== Proteome of human 1205Lu melanoma cells carrying an empty shRNA vector (rows 1–334 of 1674) ==

1205Lu is a metastatic human melanoma cell line derived through passage in mice. Here the cells carry the empty lentiviral pLKO.1 vector, were selected with puromycin and were grown in low-serum melanoma medium. They are the control for cells with shRNA knockdown of MCU, the pore-forming subunit of the mitochondrial calcium uniporter. Whole-cell lysates were measured by label-free data-independent (SWATH) mass spectrometry.

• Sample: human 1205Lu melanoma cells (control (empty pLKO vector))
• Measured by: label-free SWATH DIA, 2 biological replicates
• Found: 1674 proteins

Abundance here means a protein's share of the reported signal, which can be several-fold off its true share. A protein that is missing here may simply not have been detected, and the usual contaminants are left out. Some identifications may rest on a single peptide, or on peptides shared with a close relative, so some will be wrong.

Rank,Gene name,Protein,Share (ppm)
1,GAPDH,Glyceraldehyde-3-phosphate dehydrogenase,43000
2,HSP90B1,Endoplasmin,36000
3,ACTB,"Actin, cytoplasmic 1",32000
4,LDHA,L-lactate dehydrogenase A chain,26000
5,ANXA2,Annexin A2,22000
6,TPI1,Triosephosphate isomerase,18000
7,LDHB,L-lactate dehydrogenase B chain,18000
8,HSP90AB1,Heat shock protein HSP 90-beta,16000
9,PKM,Pyruvate kinase PKM,15000
10,PDIA6,Protein disulfide-isomerase A6,13000
11,P4HB,Protein disulfide-isomerase,13000
12,PPIB,Peptidyl-prolyl cis-trans isomerase B,12000
13,PDIA3,Protein disulfide-isomerase A3,11000
14,PPIA,Peptidyl-prolyl cis-trans isomerase A,11000
15,PGK1,Phosphoglycerate kinase 1,10000
16,HSPA5,Endoplasmic reticulum chaperone BiP,10000
17,HSP90AA1,Heat shock protein HSP 90-alpha,8800
18,SERPINH1,Serpin H1,8700
19,HSPD1,"60 kDa heat shock protein, mitochondrial",8400
20,MIF,Macrophage migration inhibitory factor,7800
21,EEF1G,Elongation factor 1-gamma,7800
22,ATP5F1A,"ATP synthase F(1) complex subunit alpha, mitochondrial",7400
23,PFN1,Profilin-1,7300
24,ATP5F1B,"ATP synthase F(1) complex subunit beta, mitochondrial",7100
25,PDIA4,Protein disulfide-isomerase A4,7000
26,ENO1,Alpha-enolase,6700
27,PRDX6,Peroxiredoxin-6,6600
28,CFL1,"Cofilin 1 (Non-muscle), isoform CRA_a (Cofilin-1)",6600
29,ANXA5,Annexin A5,6500
30,HSPB1,Heat shock protein beta-1,6300
31,GSTP1,Glutathione S-transferase P,5300
32,PRDX1,Peroxiredoxin-1,5200
33,VIM,Vimentin,5100
34,YWHAZ,14-3-3 protein zeta/delta,4900
35,RPSA,40S ribosomal protein SA,4900
36,EEF2,Elongation factor 2,4800
37,PYGB,"Glycogen phosphorylase, brain form",4600
38,NCL,Nucleolin,4600
39,HNRNPK,Heterogeneous nuclear ribonucleoprotein K,4200
40,CALR,Calreticulin,4200
41,RPS27A,Ubiquitin-ribosomal protein eS31 fusion protein,4000
42,EEF1D,Elongation factor 1-delta,3900
43,MDH2,"Malate dehydrogenase, mitochondrial",3700
44,TUBB,Tubulin beta chain,3700
45,ALDOA,Fructose-bisphosphate aldolase (EC 4.1.2.13),3600
46,FSCN1,Fascin,3600
47,CCT3,T-complex protein 1 subunit gamma,3400
48,CANX,Calnexin,3400
49,VCP,Transitional endoplasmic reticulum ATPase,3400
50,RPS4X,"Small ribosomal subunit protein eS4, X isoform",3400
51,KPNB1,Importin subunit beta-1,3300
52,CD44,CD44 antigen,3200
53,PABPC1,Polyadenylate-binding protein 1,3200
54,RPS18,Small ribosomal subunit protein uS13,3200
55,RPLP0,Large ribosomal subunit protein uL10,3200
56,SEPTIN9,Septin-9,3100
57,HSPE1,"10 kDa heat shock protein, mitochondrial",3100
58,PARK7,Parkinson disease protein 7,3000
59,PCBP1,Poly(rC)-binding protein 1,2900
60,YWHAQ,14-3-3 protein theta,2900
61,RPS3A,Small ribosomal subunit protein eS1,2900
62,UBA1,Ubiquitin-like modifier-activating enzyme 1,2800
63,RPS20,Small ribosomal subunit protein uS10,2700
64,ANXA6,Annexin A6,2700
65,PRDX2,Peroxiredoxin-2,2700
66,HSPA8,Heat shock cognate 71 kDa protein,2700
67,CTSD,Cathepsin D,2600
68,FASN,Fatty acid synthase,2500
69,GPI,Glucose-6-phosphate isomerase (EC 5.3.1.9),2500
70,EIF5A,Eukaryotic translation initiation factor 5A-1,2500
71,ATP5PO,"ATP synthase peripheral stalk subunit OSCP, mitochondrial",2300
72,CCT8,T-complex protein 1 subunit theta,2300
73,PCBP2,Poly(rC)-binding protein 2,2300
74,LMNA,Prelamin-A/C,2300
75,UGP2,UTP--glucose-1-phosphate uridylyltransferase (EC 2.7.7.9),2300
76,APMAP,Adipocyte plasma membrane-associated protein,2300
77,TALDO1,Transaldolase,2300
78,RAB7A,Ras-related protein Rab-7a,2300
79,EEF1A1P5,Putative elongation factor 1-alpha-like 3,2200
80,RPS13,Small ribosomal subunit protein uS15,2200
81,RAB11B,Ras-related protein Rab-11B,2200
82,RPS15A,40S ribosomal protein S15a,2200
83,HSPA1B,Heat shock 70 kDa protein 1B,2100
84,PRDX4,Peroxiredoxin-4,2100
85,KPNA2,Importin subunit alpha-1,2100
86,LGALS1,Galectin-1,2100
87,MDH1,"Malate dehydrogenase, cytoplasmic",2000
88,LRRC59,Leucine-rich repeat-containing protein 59,2000
89,YWHAE,14-3-3 protein epsilon,2000
90,HYOU1,Hypoxia up-regulated protein 1,2000
91,SHMT2,"Serine hydroxymethyltransferase, mitochondrial",2000
92,BSG,Basigin,1900
93,CLTC,Clathrin heavy chain,1900
94,LMAN2,Vesicular integral-membrane protein VIP36,1900
95,RPL7,Large ribosomal subunit protein uL30,1900
96,CLIC1,Chloride intracellular channel protein 1,1900
97,PHB1,Prohibitin 1,1900
98,SND1,Staphylococcal nuclease domain-containing protein 1,1800
99,CACYBP,Calcyclin-binding protein,1800
100,RPL6,Large ribosomal subunit protein eL6,1800
101,GSTO1,Glutathione S-transferase omega-1,1700
102,FLNA,Filamin-A,1700
103,PPP1CC,Serine/threonine-protein phosphatase (EC 3.1.3.16),1700
104,PGAM1,Phosphoglycerate mutase 1,1700
105,MTHFD1,"C-1-tetrahydrofolate synthase, cytoplasmic",1700
106,TXNDC5,Thioredoxin domain-containing protein 5,1600
107,PHB2,Prohibitin-2,1600
108,ATIC,Bifunctional purine biosynthesis protein ATIC,1600
109,IPO5,Importin-5,1600
110,NAMPT,Nicotinamide phosphoribosyltransferase,1600
111,PRDX3,"Thioredoxin-dependent peroxide reductase, mitochondrial",1600
112,RPS12,Small ribosomal subunit protein eS12,1600
113,APRT,Adenine phosphoribosyltransferase,1600
114,YWHAG,14-3-3 protein gamma,1500
115,RPL22,"60S ribosomal protein L22 (Ribosomal protein L22, isoform CRA_b)",1500
116,GSN,Gelsolin,1500
117,CSE1L,Exportin-2,1500
118,CKAP4,Cytoskeleton-associated protein 4,1500
119,IPO7,Importin-7,1500
120,RPS16,Small ribosomal subunit protein uS9,1500
121,CBR1,Carbonyl reductase [NADPH] 1,1500
122,UBE2N,Ubiquitin-conjugating enzyme E2 N,1500
123,CCT5,T-complex protein 1 subunit epsilon,1500
124,PHGDH,D-3-phosphoglycerate dehydrogenase (EC 1.1.1.95),1400
125,HDLBP,"High density lipoprotein binding protein (Vigilin), isoform CRA_a (Vigilin)",1400
126,STMN1,Stathmin,1400
127,PSMA1,Proteasome subunit alpha type-1,1400
128,RNH1,Ribonuclease inhibitor,1400
129,RPS10,Small ribosomal subunit protein eS10,1400
130,PRKDC,DNA-dependent protein kinase catalytic subunit,1400
131,PLOD3,Multifunctional procollagen lysine hydroxylase and glycosyltransferase LH3,1400
132,PSMB2,Proteasome subunit beta type-2,1300
133,GLO1,Lactoylglutathione lyase,1300
134,TUFM,"Elongation factor Tu, mitochondrial",1300
135,OAT,"Ornithine aminotransferase, mitochondrial",1300
136,HSPA9,"Stress-70 protein, mitochondrial",1300
137,DNM1L,Dynamin-1-like protein,1300
138,CYB5R3,NADH-cytochrome b5 reductase 3,1300
139,RACK1,Small ribosomal subunit protein RACK1,1300
140,CAND1,Cullin-associated NEDD8-dissociated protein 1,1300
141,RUVBL1,RuvB-like 1,1300
142,SERPINE2,Glia-derived nexin,1300
143,SLC3A2,Amino acid transporter heavy chain SLC3A2,1200
144,ARPC5,Actin-related protein 2/3 complex subunit 5,1200
145,ALDH1A3,Retinaldehyde dehydrogenase 3,1200
146,CS,"Citrate synthase, mitochondrial",1200
147,DTYMK,Thymidylate kinase,1200
148,IMPDH2,Inosine-5'-monophosphate dehydrogenase 2,1200
149,RPL31,60S ribosomal protein L31,1200
150,HNRNPD,Heterogeneous nuclear ribonucleoprotein D0,1200
151,RPS19,Small ribosomal subunit protein eS19,1200
152,PEBP1,Phosphatidylethanolamine-binding protein 1,1200
153,LMAN1,Protein ERGIC-53,1200
154,VCL,Vinculin,1200
155,FARSB,Phenylalanine--tRNA ligase beta subunit,1200
156,XRCC6,X-ray repair cross-complementing protein 6,1200
157,LRPPRC,"Leucine-rich PPR motif-containing protein, mitochondrial",1200
158,BLVRA,Biliverdin reductase A,1200
159,TUBB4B,Tubulin beta-4B chain,1100
160,RPL4,Large ribosomal subunit protein uL4,1100
161,RPN1,Dolichyl-diphosphooligosaccharide--protein glycosyltransferase subunit 1,1100
162,RPL10A,Large ribosomal subunit protein uL1,1100
163,FKBP10,Peptidyl-prolyl cis-trans isomerase FKBP10,1100
164,RAN,GTP-binding nuclear protein Ran,1100
165,CCT4,T-complex protein 1 subunit delta,1100
166,AARS1,"Alanine--tRNA ligase, cytoplasmic",1100
167,PLS3,Plastin-3,1100
168,YWHAB,14-3-3 protein beta/alpha,1100
169,SERPINA3,Alpha-1-antichymotrypsin,1100
170,P4HA1,Prolyl 4-hydroxylase subunit alpha-1,1100
171,OLA1,Obg-like ATPase 1,1100
172,ATP1A1,Sodium/potassium-transporting ATPase subunit alpha-1,1100
173,PGLS,6-phosphogluconolactonase,1100
174,PCNA,Proliferating cell nuclear antigen,1100
175,MYH9,Myosin-9,1100
176,ETFB,Electron transfer flavoprotein subunit beta,1000
177,CAP1,Adenylyl cyclase-associated protein 1,1000
178,TUBA4A,Tubulin alpha-4A chain,1000
179,PGD,"6-phosphogluconate dehydrogenase, decarboxylating",1000
180,ACSL3,Fatty acid CoA ligase Acsl3,1000
181,STIP1,Stress-induced-phosphoprotein 1,1000
182,LGALS3,Galectin-3,1000
183,HEXB,Beta-hexosaminidase subunit beta,970
184,MT-CO2,Cytochrome c oxidase subunit 2,970
185,PLEC,Plectin,970
186,HMGB1,High mobility group protein B1,960
187,CTSB,Cathepsin B,960
188,FKBP9,Peptidyl-prolyl cis-trans isomerase FKBP9,960
189,CNP,"2',3'-cyclic-nucleotide 3'-phosphodiesterase",960
190,PSMD11,26S proteasome non-ATPase regulatory subunit 11,960
191,PGM1,Phosphoglucomutase-1,950
192,PRDX5,"Peroxiredoxin-5, mitochondrial",950
193,CCT2,T-complex protein 1 subunit beta,940
194,GNAS,Guanine nucleotide-binding protein G(s) subunit alpha isoforms XLas,940
195,RPS25,Small ribosomal subunit protein eS25,930
196,KHSRP,Far upstream element-binding protein 2,930
197,TPM3,Tropomyosin alpha-3 chain,920
198,PSMD13,26S proteasome non-ATPase regulatory subunit 13,920
199,TKT,Transketolase,920
200,RPL14,Large ribosomal subunit protein eL14,910
201,RPL12,Large ribosomal subunit protein uL11,910
202,A0A0U1RRH7,Histone H2A,900
203,HNRNPA2B1,Heterogeneous nuclear ribonucleoproteins A2/B1,900
204,IDH1,Isocitrate dehydrogenase [NADP] cytoplasmic,890
205,CALU,Calumenin,880
206,AHCY,Adenosylhomocysteinase,880
207,CRTAP,Cartilage-associated protein,880
208,UGDH,UDP-glucose 6-dehydrogenase,870
209,RAC1,Ras-related C3 botulinum toxin substrate 1,870
210,ACLY,ATP-citrate synthase,870
211,P3H1,Prolyl 3-hydroxylase 1,870
212,G6PD,Glucose-6-phosphate 1-dehydrogenase,860
213,AK2,"Adenylate kinase 2, mitochondrial (AK 2) (EC 2.7.4.3) (ATP-AMP transphosphorylase 2) (ATP:AMP phosphotransferase) (Adenylate monophosphate kinase)",850
214,PDCD10,Programmed cell death protein 10,840
215,PLOD1,"Procollagen-lysine,2-oxoglutarate 5-dioxygenase 1",840
216,ACTR3,Actin-related protein 3,830
217,LYPLA1,Acyl-protein thioesterase 1,830
218,DDX3X,ATP-dependent RNA helicase DDX3X,820
219,GOT2,"Aspartate aminotransferase, mitochondrial",820
220,RPS9,"40S ribosomal protein S9 (Ribosomal protein S9, isoform CRA_a)",810
221,RPL34,Large ribosomal subunit protein eL34,810
222,RARS1,"Arginine--tRNA ligase, cytoplasmic",800
223,ANXA11,Annexin A11,800
224,PSME1,Proteasome activator complex subunit 1,790
225,ATP5MG,"ATP synthase F(0) complex subunit g, mitochondrial",790
226,RPS2,40S ribosomal protein S2,790
227,RPL27A,60S ribosomal protein L27a,790
228,GPX1,Glutathione peroxidase 1,790
229,ACAT1,"Acetyl-CoA acetyltransferase, mitochondrial",780
230,FLNB,Filamin-B,780
231,CTHRC1,Collagen triple helix repeat-containing protein 1,770
232,TLN1,Talin-1,770
233,ARHGAP1,Rho GTPase-activating protein 1,770
234,TBCA,Tubulin-specific chaperone A,770
235,HARS1,"Histidine--tRNA ligase, cytoplasmic",770
236,ATP1B3,Sodium/potassium-transporting ATPase subunit beta-3,760
237,NME1,Nucleoside diphosphate kinase A,760
238,HADHB,"Trifunctional enzyme subunit beta, mitochondrial",760
239,HSPH1,Heat shock protein 105 kDa,760
240,RAP1A,Ras-related protein Rap-1A,750
241,PSMC2,26S proteasome regulatory subunit 7,740
242,TXNDC17,Thioredoxin domain-containing protein 17,730
243,YARS1,"Tyrosine--tRNA ligase, cytoplasmic",730
244,ERP29,Endoplasmic reticulum resident protein 29,730
245,USP5,Ubiquitin carboxyl-terminal hydrolase 5,730
246,DDX5,Probable ATP-dependent RNA helicase DDX5,730
247,COLGALT1,Procollagen galactosyltransferase 1,730
248,CAPS,Calcyphosin,730
249,DDOST,Dolichyl-diphosphooligosaccharide--protein glycosyltransferase 48 kDa subunit (Oligosaccharyl transferase 48 kDa subunit),720
250,TCP1,T-complex protein 1 subunit alpha,720
251,RPS3,Small ribosomal subunit protein uS3,700
252,SPTBN1,"Spectrin beta chain, non-erythrocytic 1",700
253,ILF2,"cDNA FLJ51660, highly similar to Interleukin enhancer-binding factor 2",700
254,SRM,Spermidine synthase,700
255,ELAVL1,ELAV-like protein 1,690
256,TMEM189-UBE2V1,HCG2044781 (TMEM189-UBE2V1 readthrough),690
257,PTBP1,"Polypyrimidine tract binding protein 1, isoform CRA_b (Polypyrimidine tract-binding protein 1)",690
258,ECH1,"Delta(3,5)-Delta(2,4)-dienoyl-CoA isomerase, mitochondrial",680
259,PSMB1,Proteasome subunit beta type-1,670
260,WARS1,"Tryptophan--tRNA ligase, cytoplasmic",670
261,PPP2R1A,Serine/threonine-protein phosphatase 2A 65 kDa regulatory subunit A alpha isoform,670
262,CTSZ,Cathepsin Z,660
263,PSMA7,Proteasome subunit alpha type-7,660
264,EIF3A,Eukaryotic translation initiation factor 3 subunit A,660
265,HSPA4,Heat shock 70 kDa protein 4,660
266,SRSF3,Serine/arginine-rich splicing factor 3,650
267,GRHPR,Glyoxylate reductase/hydroxypyruvate reductase,650
268,PDCD6IP,Programmed cell death 6-interacting protein,650
269,PPP2CA,Serine/threonine-protein phosphatase 2A catalytic subunit alpha isoform,640
270,DYNC1H1,Cytoplasmic dynein 1 heavy chain 1,640
271,RPS5,40S ribosomal protein S5,640
272,NUDT5,ADP-sugar pyrophosphatase,630
273,HNRNPM,Heterogeneous nuclear ribonucleoprotein M,630
274,PSMC4,26S proteasome regulatory subunit 6B,630
275,TUBA1A,Tubulin alpha-1A chain,630
276,GSS,Glutathione synthetase,620
277,COTL1,Coactosin-like protein,620
278,NACA,"Nascent polypeptide-associated complex subunit alpha, muscle-specific form",620
279,COPA,Coatomer subunit alpha,610
280,ARPC3,Actin-related protein 2/3 complex subunit 3,610
281,PARP1,Poly [ADP-ribose] polymerase 1,610
282,RPL17,60S ribosomal protein L17,610
283,PSMD5,26S proteasome non-ATPase regulatory subunit 5,600
284,LAP3,Cytosol aminopeptidase,600
285,UQCRC1,"Cytochrome b-c1 complex subunit 1, mitochondrial",590
286,DARS1,"Aspartate--tRNA ligase, cytoplasmic",590
287,TAGLN2,Transgelin-2,590
288,DDX1,ATP-dependent RNA helicase DDX1,590
289,HADHA,"Trifunctional enzyme subunit alpha, mitochondrial",580
290,VAT1L,Synaptic vesicle membrane protein VAT-1 homolog-like,580
291,RUVBL2,RuvB-like 2,580
292,SSB,Lupus La protein,580
293,PAFAH1B2,Platelet-activating factor acetylhydrolase IB subunit alpha2,570
294,TMX1,Thioredoxin-related transmembrane protein 1,570
295,SPARC,SPARC,570
296,PPA1,Inorganic pyrophosphatase,570
297,CCT6A,T-complex protein 1 subunit zeta,560
298,NAP1L1,Nucleosome assembly protein 1-like 1,560
299,RPS8,40S ribosomal protein S8,550
300,GLS,"Glutaminase kidney isoform, mitochondrial",550
301,CYCS,Cytochrome c,550
302,BZW1,eIF5-mimic protein 2,550
303,RPL38,Large ribosomal subunit protein eL38,550
304,TNPO1,Transportin-1,540
305,ACOT7,Cytosolic acyl coenzyme A thioester hydrolase,540
306,EIF4G1,Eukaryotic translation initiation factor 4 gamma 1,540
307,GARS1,Glycine--tRNA ligase,540
308,SRI,Sorcin,530
309,RPS14,Small ribosomal subunit protein uS11,520
310,ARPC4-TTLL3,Actin-related protein 2/3 complex subunit 4,520
311,EIF3E,Eukaryotic translation initiation factor 3 subunit E,510
312,RPL7A,Large ribosomal subunit protein eL8,510
313,ACADM,"Acyl-Coenzyme A dehydrogenase, C-4 to C-12 straight chain, isoform CRA_a (Medium-chain-specific acyl-CoA dehydrogenase, mitochondrial)",510
314,TFRC,Transferrin receptor protein 1,510
315,CYC1,"Cytochrome c1, heme protein, mitochondrial",500
316,SNRPD2,Small nuclear ribonucleoprotein Sm D2,500
317,CSPG4,Chondroitin sulfate proteoglycan 4,500
318,NASP,Nuclear autoantigenic sperm protein,500
319,TOMM34,Mitochondrial import receptor subunit TOM34,500
320,CD59,CD59 glycoprotein,490
321,ACADVL,"Very long-chain specific acyl-CoA dehydrogenase, mitochondrial",490
322,GLUD1,"Glutamate dehydrogenase 1, mitochondrial",480
323,RPL11,Large ribosomal subunit protein uL5,480
324,EIF4G2,"Eukaryotic translation initiation factor 4 gamma 2 (Eukaryotic translation initiation factor 4 gamma, 2, isoform CRA_b)",480
325,ILF3,Interleukin enhancer-binding factor 3,480
326,PSMD7,26S proteasome non-ATPase regulatory subunit 7,470
327,CSTB,Cystatin-B,470
328,PSAT1,Phosphoserine aminotransferase,460
329,ACTN1,Alpha-actinin-1,460
330,ERGIC1,Endoplasmic reticulum-Golgi intermediate compartment protein 1,460
331,SSRP1,FACT complex subunit SSRP1,460
332,DSTN,Destrin,460
333,IARS,"Isoleucine--tRNA ligase, cytoplasmic (Isoleucine-tRNA synthetase, isoform CRA_d)",460
334,FDXR,"NADPH:adrenodoxin oxidoreductase, mitochondrial",460

Glycolytic enzymes and the ER protein-folding machinery dominate the top of the list. The ER proteins include endoplasmin, BiP, calreticulin, calnexin and several protein disulfide-isomerases. Vimentin and fascin are also abundant, in keeping with the mesenchymal-like cytoskeleton of these cells.